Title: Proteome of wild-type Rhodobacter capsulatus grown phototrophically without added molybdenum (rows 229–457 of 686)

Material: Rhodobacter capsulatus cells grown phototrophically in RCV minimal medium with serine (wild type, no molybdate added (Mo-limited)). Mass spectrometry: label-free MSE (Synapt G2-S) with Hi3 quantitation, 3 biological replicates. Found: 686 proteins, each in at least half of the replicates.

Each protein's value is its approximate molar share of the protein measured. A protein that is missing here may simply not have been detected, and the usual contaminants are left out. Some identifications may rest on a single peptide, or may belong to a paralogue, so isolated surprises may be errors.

gene,protein name,abundance (%)
tolB,TolB protein,0.082
serA,phosphoglycerate dehydrogenase,0.082
nusG,transcription antitermination protein NusG,0.081
pcm2,protein-L-isoaspartate O-methyltransferase,0.081
ldh,L-lactate dehydrogenase,0.081
fabD,ACP S-malonyltransferase,0.081
gabT1,4-aminobutyrate aminotransferase,0.081
ilvD,dihydroxy-acid dehydratase,0.08
gabD,succinate-semialdehyde dehydrogenase,0.08
gcvP,glycine dehydrogenase,0.08
dat,D-amino-acid transaminase,0.079
ldc,lysine/ornithine decarboxylase,0.079
RCAP_rcc02702,cytochrome c/b561 family protein,0.078
RCAP_rcc00268,M16 family peptidase,0.078
purS,phosphoribosylformylglycinamidine synthase subunit PurS,0.078
fba,fructose-bisphosphate aldolase,0.078
carB,carbamoyl-phosphate synthase large subunit,0.078
sufD,FeS assembly protein SufD,0.078
guaB,inosine-5'-monophosphate dehydrogenase,0.076
serC,phosphoserine aminotransferase,0.076
lpdA2,dihydrolipoyl dehydrogenase,0.075
RCAP_rcc03229,NifU domain-containing protein,0.075
RCAP_rcc02750,hypothetical protein,0.075
RCAP_rcc02877,monosacharide ABC transporter periplasmic monosacharide-binding protein,0.074
RCAP_rcc02598,beta-alanine--pyruvate transaminase,0.074
adhC,bifunctional alcohol dehydrogenase/S-(hydroxymethyl)glutathione dehydrogenase,0.073
sucB,dihydrolipoyllysine-residue succinyltransferase,0.073
pgm,phosphoglucomutase,0.073
RCAP_rcc01378,aldehyde dehydrogenase,0.073
upp,uracil phosphoribosyltransferase,0.073
moeA,molybdopterin biosynthesis protein MoeA,0.073
pufL,photosynthetic reaction center subunit L,0.073
phaR,polyhydroxyalkanoate synthesis repressor PhaR,0.072
hup3,DNA-binding protein HU,0.072
acxA,acetone carboxylase subunit beta,0.071
RCAP_rcc01368,antibiotic biosynthesis monooxygenase,0.071
potD5,polyamine ABC transporter periplasmic polyamine-binding protein,0.071
cysQ,3'(2')_5'-bisphosphate nucleotidase,0.071
tyrS,tyrosyl-tRNA synthetase,0.071
RCAP_rcc01546,AMP-dependent synthetase and ligase,0.071
cysI,sulfite reductase (NADPH) hemoprotein subunit beta,0.071
purQ,phosphoribosylformylglycinamidine synthase subunit PurQ,0.071
dapA,dihydrodipicolinate synthase,0.07
trpB2,tryptophan synthase subunit beta,0.07
hupB,hydrogenase large subunit,0.07
pyrH,uridylate kinase,0.07
hflK,HflK protein,0.069
srmB,ATP-dependent RNA helicase SrmB,0.069
pepA3,leucyl aminopeptidase,0.067
RCAP_rcc01743,DSBA family oxidoreductase,0.067
bdhA,3-hydroxybutyrate dehydrogenase,0.067
glcB,malate synthase,0.066
gatA,glutamyl-tRNA(Gln) amidotransferase subunit A,0.066
gatB,glutamyl-tRNA(Gln) amidotransferase subunit B,0.066
sixA,phosphohistidine phosphatase,0.066
pdhA,pyruvate dehydrogenase complex E1 component pyruvate dehydrogenase (acetyl-transferring) subunit alpha,0.066
ackA1,acetate kinase,0.066
acxB,acetone carboxylase subunit alpha,0.065
proS,prolyl-tRNA synthetase,0.065
RCAP_rcc02500,ABC transporter periplasmic substrate-binding protein,0.065
pdhC,pyruvate dehydrogenase complex E2 component dihydrolipoyllysine-residue acetyltransferase,0.065
RCAP_rcc01446,M20 family peptidase,0.064
pheT,phenylalanyl-tRNA synthetase subunit beta,0.064
RCAP_rcc00052,hypothetical protein,0.064
RCAP_rcc00267,M16 family peptidase,0.064
ftsH,cell division protease FtsH,0.063
purB,adenylosuccinate lyase,0.063
livJ,branched-chain amino acid ABC transporter periplasmic branched-chain amino acid-binding protein LivJ,0.063
livK2,branched-chain amino acid ABC transporter periplasmic branched-chain amino acid binding protein LivK,0.062
nifA2,Nif-specific regulatory protein,0.062
gcvT1,glycine cleavage T protein,0.061
RCAP_rcc02373,monosacharide ABC transporter periplasmic monosacharide-binding protein,0.061
valS,valyl-tRNA synthetase,0.061
rfbA,glucose-1-phosphate thymidylyltransferase,0.061
RCAP_rcc02482,HIT family protein,0.061
thrS,threonyl-tRNA synthetase,0.061
hemB,porphobilinogen synthase,0.06
leuS,leucyl-tRNA synthetase,0.06
scoA,succinyl-CoA:3-ketoacid-CoA transferase subunit A,0.06
guaA1,GMP synthase,0.059
purC,phosphoribosylaminoimidazole-succinocarboxamide synthase,0.059
pufM,photosynthetic reaction center subunit M,0.059
purF,amidophosphoribosyltransferase,0.059
aroA,3-phosphoshikimate 1-carboxyvinyltransferase,0.059
rfbC,dTDP-4-dehydrorhamnose 3_5-epimerase,0.058
cbbP,phosphoribulokinase,0.058
RCAP_rcc02182,class III aminotransferase,0.058
RCAP_rcc01540,metallo-beta-lactamase,0.058
hisC1,histidinol-phosphate aminotransferase,0.057
RCAP_rcc03451,alpha-2-macroglobulin domain-containing protein,0.057
bcp,peroxiredoxin,0.056
nemA,N-ethylmaleimide reductase,0.056
phoU,phosphate transport system regulatory protein PhoU,0.056
hflC,HflC protein,0.056
baeR,transcriptional regulatory protein BaeR,0.056
secA,preprotein translocase subunit SecA,0.055
fabF1,3-oxoacyl-ACP synthase II,0.055
maeB2,malate dehydrogenase,0.055
anfG,nitrogenase iron-iron protein subunit delta,0.055
pepA2,leucyl aminopeptidase,0.055
ald,alanine dehydrogenase,0.054
RCAP_rcc00228,DSBA family oxidoreductase,0.054
qor,NADPH:quinone reductase,0.054
typA,GTP-binding protein TypA/BipA,0.054
RCAP_rcc00594,MoxR family ATPase,0.054
RCAP_rcc00548,BolA family protein,0.054
dapD,2_3_4_5-tetrahydropyridine-2_6-dicarboxylate N-succinyltransferase,0.053
cobU,nicotinate-nucleotide--dimethylbenzimidazole phosphoribosyltransferase,0.053
argS,arginyl-tRNA synthetase,0.053
rfbD,dTDP-4-dehydrorhamnose reductase,0.053
RCAP_rcc02144,ZapA family cell division protein,0.053
phbB,acetoacetyl-CoA reductase,0.052
eda,KHG/KDPG aldolase,0.052
rho,transcription termination factor Rho,0.052
pyrE,orotate phosphoribosyltransferase,0.052
RCAP_rcc00453,amino acid ABC transporter periplasmic amino acid-binding protein,0.051
leuA,2-isopropylmalate synthase,0.051
RCAP_rcc02145,hypothetical protein,0.051
folD2,bifunctional protein FolD,0.05
RCAP_rcc02685,glutathione S-transferase,0.05
sucA,oxoglutarate dehydrogenase,0.05
acrA,acriflavine resistance protein A,0.05
prs,ribose-phosphate diphosphokinase,0.049
sseA,3-mercaptopyruvate sulfurtransferase,0.049
thrC,threonine synthase,0.049
ppiD,peptidyl-prolyl cis-trans isomerase D,0.049
oppA1,oligopeptide ABC transporter periplasmic oligopeptide-binding protein OppA,0.048
RCAP_rcc03163,hypothetical protein,0.048
paaF,enoyl-CoA hydratase,0.048
ppk,polyphosphate kinase,0.048
pheS,phenylalanyl-tRNA synthetase subunit alpha,0.047
RCAP_rcc01530,hypothetical protein,0.047
RCAP_rcc02384,Mrp/NBP35 family protein,0.047
pyc,pyruvate carboxylase,0.046
ftsZ,cell division protein FtsZ,0.046
rfbB,dTDP-glucose 4_6-dehydratase,0.046
ispH,4-hydroxy-3-methylbut-2-enyl diphosphate reductase,0.046
suhB,inositol-1-monophosphatase,0.045
dctD,C4-dicarboxylate transport transcriptional regulatory protein DctD,0.045
rpiA,ribose 5-phosphate isomerase A,0.045
RCAP_rcc03511,HemY domain-containing protein,0.045
pepN,aminopeptidase N,0.045
RCAP_rcc02348,cold-shock DNA-binding domain-containing protein,0.044
ispG,4-hydroxy-3-methylbut-2-en-1-yl diphosphate synthase,0.044
nuoC,NADH-quinone oxidoreductase subunit C,0.044
RCAP_rcc02304,hypothetical protein,0.043
hemE,uroporphyrinogen decarboxylase,0.043
RCAP_rcc00231,hypothetical protein,0.041
ribH,riboflavin synthase subunit beta,0.041
RCAP_rcc02306,LysM domain-containing protein,0.041
fabI1,enoyl-ACP reductase,0.041
RCAP_rcc01592,hypothetical protein,0.04
maoC,MaoC domain-containing protein,0.04
potD4,polyamine ABC transporter periplasmic polyamine-binding protein PotD,0.04
rph,ribonuclease PH,0.04
katG,catalase/peroxidase,0.04
RCAP_rcc00871,hypothetical protein,0.04
trpS,tryptophanyl-tRNA synthetase,0.039
RCAP_rcc02424,short-chain dehydrogenase/reductase family oxidoreductase,0.039
RCAP_rcc02688,hypothetical protein,0.039
RCAP_rcc00167,family 2 glycosyl transferase,0.039
nfnB,nitroreductase/dihydropteridine reductase,0.039
RCAP_rcc00165,NAD-dependent epimerase/dehydratase,0.039
rnfG,electron transport complex protein RnfG,0.038
gltX1,glutamyl-tRNA synthetase,0.038
potD3,polyamine ABC transporter periplasmic polyamine-binding protein PotD,0.038
RCAP_rcc01819,indigoidine synthase A like protein family,0.038
lepA,GTP-binding protein LepA,0.037
glnA4,glutamine synthetase-4,0.037
proC,pyrroline-5-carboxylate reductase,0.037
pdxJ,pyridoxine 5'-phosphate synthase,0.037
RCAP_rcc03124,hypothetical protein,0.036
RCAP_rcc02876,DeoC/LacD family aldolase,0.036
RCAP_rcc03272,HesB/YadR/YfhF family protein,0.036
RCAP_rcc01204,peptidoglycan binding domain-containing protein,0.036
nuoF,NADH-quinone oxidoreductase subunit F,0.035
ubiG,3-demethylubiquinone-9 3-O-methyltransferase,0.035
RCAP_rcc03281,peroxiredoxin,0.035
RCAP_rcc03195,OmpA/MotB domain-containing protein,0.035
pntA,pyridine nucleotide transhydrogenase subunit alpha,0.034
nuoD,NADH-quinone oxidoreductase subunit D,0.034
RCAP_rcc03120,ABC transporter ATP-binding protein,0.034
RCAP_rcc01753,hypothetical protein,0.034
pepF,oligoendopeptidase F,0.034
rpoD,RNA polymerase sigma factor RpoD,0.034
trxB,thioredoxin-disulfide reductase,0.034
secD,protein-export membrane protein SecD,0.034
RCAP_rcc00459,glutathione S-transferase,0.033
hom,homoserine dehydrogenase,0.033
mdoG1,glucans biosynthesis protein G,0.033
RCAP_rcc03262,hypothetical protein,0.033
bchE,magnesium-protoporphyrin IX monomethyl ester anaerobic oxidative cyclase,0.033
trpB1,tryptophan synthase subunit beta,0.032
cxp,thermostable carboxypeptidase 1,0.032
glmU,bifunctional UDP-N-acetylglucosamine diphosphorylase/glucosamine-1-phosphate N-acetyltransferase,0.032
RCAP_rcc00103,ABC transporter periplasmic substrate-binding protein,0.032
ispB,octaprenyl-diphosphate synthase,0.032
metH4,methionine synthase subunit B,0.031
RCAP_rcc02486,carbohydrate/purine kinase,0.031
hipO,hippurate hydrolase,0.031
RCAP_rcc02022,polyols ABC transporter periplasmic polyols-binding protein,0.031
rpe1,ribulose-phosphate 3-epimerase,0.031
RCAP_rcc03389,toluene tolerance family protein,0.031
gpmI,2_3-bisphosphoglycerate-independent phosphoglycerate mutase,0.031
nifE,nitrogenase molybdenum-iron biosynthesis protein NifE,0.031
fabA,3-hydroxydecanoyl-ACP dehydratase,0.03
ilvI,acetolactate synthase large subunit,0.03
aspC2,aspartate aminotransferase,0.03
RCAP_rcc00757,alpha/beta fold family hydrolase,0.029
RCAP_rcc01035,hypothetical protein,0.029
RCAP_rcc02758,hypothetical protein,0.029
pyrC1,dihydroorotase,0.029
RCAP_rcc03013,DeoC/LacD family aldolase,0.029
accA,acetyl-CoA carboxylase carboxyl transferase subunit alpha,0.029
RCAP_rcc03491,nucleoside-triphosphatase,0.029
gltD,glutamate synthase (NADPH) subunit beta,0.028
RCAP_rcc01586,GSCFA family protein,0.028
cobW,cobalamin biosynthesis protein CobW,0.028
tpl,tyrosine phenol-lyase,0.028
RCAP_rcc02194,phospholipase/carboxylesterase,0.028
etfD,electron transfer flavoprotein-ubiquinone oxidoreductase,0.028
fadD,long-chain-fatty-acid--CoA ligase,0.027
mdtE,multidrug resistance protein MdtE,0.027
purA,adenylosuccinate synthetase,0.027
copA2,copper-transporting P-type ATPase,0.027
rbsK,ribokinase,0.027
glgP,phosphorylase,0.027
RCAP_rcc00624,amino acid ABC transporter periplasmic amino acid-binding protein,0.027
argB,acetylglutamate kinase,0.026